## 6-Hydroxymelatonin

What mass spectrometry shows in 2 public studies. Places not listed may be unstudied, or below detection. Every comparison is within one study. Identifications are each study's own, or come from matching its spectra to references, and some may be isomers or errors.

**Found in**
- urine (Homo sapiens)  1 study
- gill (Palaemon serratus)  1 study
- hepatopancreas (Palaemon serratus)  1 study

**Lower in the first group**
- gonads of adult male Palaemon serratus prawns vs gonads of adult female Palaemon serratus prawns; male vs female gonads: 11x (n=10)